Title: entB, Enterobactin synthase component B, Escherichia coli

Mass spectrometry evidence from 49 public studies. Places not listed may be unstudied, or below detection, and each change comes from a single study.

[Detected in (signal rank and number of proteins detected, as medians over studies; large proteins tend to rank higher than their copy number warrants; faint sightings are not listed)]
- cultured cells (Escherichia coli with Escherichia virus T7); no. 960 of 2700 (1 study)
- cultured cells; no. 800 of 1800 (37 studies, middle half 440 to 1100)
- biofilm; no. 1100 of 2100 (2 studies, 640 to 1600)
- cultured cells (Escherichia coli with Escherichia phage hildybeyeler); no. 1400 of 2400 (1 study)
- SNU-C5 cells (Homo sapiens with Escherichia coli); no. 3300 of 9100 (1 study)

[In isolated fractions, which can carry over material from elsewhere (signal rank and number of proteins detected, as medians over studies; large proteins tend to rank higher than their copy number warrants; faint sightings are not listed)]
- cultured cells, protein aggregates; no. 86 of 2400 (1 study)
- cultured cells, membranes; no. 74 of 1300 (1 study)
- cultured cells, soluble fraction; no. 130 of 2100 (1 study)
- culture medium (Escherichia phage lambda with Escherichia coli); no. 180 of 1500 (1 study)
- cultured cells, OOPS interphase; no. 120 of 470 (1 study)
- cultured cells, insoluble fraction; no. 260 of 2100 (1 study)

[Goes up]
- Escherichia coli BW25113 cultures; CP4-57 prophage deletion vs wild type, mid-log in LB: 1.6× (n=3)
- Escherichia coli clinical strain MS14387 cells; human serum vs RPMI medium, 2 h: 2.9× (n=6)
- Escherichia coli K12 cells recovered from titanium discs after 24 h; nanopillar surface NW-850-5 vs smooth titanium control surface: 8× (n=3)
- uropathogenic Escherichia coli CFT073 cells grown in MOPS glucose minimal medium; fur deletion vs wild type, anaerobic growth: 360× (n=3)
- uropathogenic Escherichia coli CFT073 cells grown in MOPS glucose minimal medium; fur ryhB double deletion vs wild type, anaerobic growth: 390× (n=3)
- uropathogenic Escherichia coli CFT073 cells grown in MOPS glucose minimal medium; fur ryhB double deletion vs wild type, aerobic growth: 20× (n=3)
- uropathogenic Escherichia coli CFT073 cells grown in MOPS glucose minimal medium; aerobic vs anaerobic growth, wild type: 24× (n=3); this study has 5 more such comparisons
- Escherichia coli K-12 DH5α cells grown in M9LB medium; early stationary phase vs exponential phase: 2× (n=3)
- OOPS interphase (protein-RNA adducts) from UV-cross-linked Escherichia coli K-12 DH5α cells grown in M9LB medium; early stationary phase vs exponential phase: 1.9× (n=3)
- Escherichia coli K-12 MG1655 cultures; 5x rnpA49 amplification vs rnpA49 parent, both at 40 C: 1.6× (n=2)
- Escherichia coli K-12 MG1655 cultures in minimal medium; 0.95 mM glyphosate from start (chronic) vs vehicle control: 1.7× (n=3)
- Escherichia coli K-12 MG1655 cultures in minimal medium; 0.95 mM glyphosate added at 4 h (acute) vs vehicle control: 1.8× (n=3)
- formatotrophic engineered Escherichia coli strains carrying a mevalonate pathway plasmid, grown on formate and glucose; K4M-derived strains (cnFDH) vs K4e parent (psFDH), during mevalonate production: 2.5× (n=4)
- engineered formatotrophic Escherichia coli K4 strains carrying the mevalonate pathway plasmid; K4M* strain vs K4e parental strain, during mevalonate production: 2.2× (n=4)
- engineered formatotrophic Escherichia coli K4 strains carrying the mevalonate pathway plasmid; evolved K4Me1 vs K4e parental strain, during mevalonate production: 2.1× (n=4)
- engineered formatotrophic Escherichia coli K4 strains carrying the mevalonate pathway plasmid; evolved K4Me2 vs K4e parental strain, during mevalonate production: 3.1× (n=4)
- Escherichia coli BW25113 cells grown in M9 minimal medium; argR deletion vs wild type, both in glucose plus L-arginine: 1.8× (n=3)
- Escherichia coli BLR(DE3) cells grown in Luria Bertani broth; stationary phase (22 h) vs exponential phase (3 h): 3.1× (n=5)
- Escherichia coli BW25113 cells grown in Mueller Hinton broth, exponential phase; tolC ybjP double deletion vs wild type, exponential phase: 3.1× (n=3)
- Escherichia coli BW25113 cells grown in Mueller Hinton broth, stationary phase; tolC ybjP double deletion vs wild type, stationary phase: 2.3× (n=3)
- human SNU-C5 colorectal cancer cells; EPEC-1 infection (2 h) vs uninfected: 77× (n=2)
- human SNU-C5 colorectal cancer cells; EPEC-2 infection (2 h) vs uninfected: 61× (n=2)
- human SNU-C5 colorectal cancer cells; EPEC-1 TirAA infection (2 h) vs uninfected: 96× (n=2)

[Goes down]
- Escherichia coli K-12 cells; editing-deficient IleRS vs wild-type IleRS, both with clpB deletion and valine added: 7.7× (n=4)
- Escherichia coli K-12 cells; editing-deficient IleRS vs wild-type IleRS, both with clpB deletion and norvaline added: 6× (n=4)
- Escherichia coli K-12 cells; valine added vs no addition, editing-deficient IleRS with clpB deletion: 5.2× (n=4)
- Escherichia coli K-12 cells; norvaline added vs no addition, editing-deficient IleRS with clpB deletion: 5× (n=4); this study has 2 more such comparisons
- Escherichia coli K-12 DH5α cells grown in M9LB medium; exponential phase vs lag phase: 2.6× (n=3)
- OOPS interphase (protein-RNA adducts) from UV-cross-linked Escherichia coli K-12 DH5α cells grown in M9LB medium; exponential phase vs lag phase: 1.9× (n=3)
- Escherichia coli ATCC 25922 grown to early stationary phase in Mueller-Hinton broth; nitroxoline-resistant mutant M1 vs wild type: 1.9× (n=4)
- Escherichia coli ATCC 25922 grown to early stationary phase in Mueller-Hinton broth; nitroxoline-resistant mutant M7 vs wild type: 2.4× (n=4)
- Escherichia coli ATCC 25922 grown to early stationary phase in Mueller-Hinton broth; nitroxoline-resistant mutant M10 vs wild type: 3.2× (n=4)
- Escherichia coli ATCC 25922 cells grown in LB to early stationary phase; corramycin (0.125x MIC) vs DMSO: 4.7× (n=4)
- engineered formatotrophic Escherichia coli K4 strains; K4M* strain vs K4e parental strain: 1.9× (n=3)
- engineered formatotrophic Escherichia coli K4 strains; evolved K4Me1 vs K4e parental strain: 2.3× (n=3)
- engineered formatotrophic Escherichia coli K4 strains; evolved K4Me2 vs K4e parental strain: 2.8× (n=3)
- Escherichia coli BW25113 cells grown in M9 minimal medium; glucose plus casamino acids vs glucose only, wild type: 1.7× (n=3)
- Escherichia coli BW25113 cells grown in M9 minimal medium; glucose plus casamino acids vs glucose only, argR deletion: 2.3× (n=3)
- Escherichia coli cells grown in M9 minimal medium; glucose plus casamino acids vs glucose only, strain LY177: 1.8× (n=3)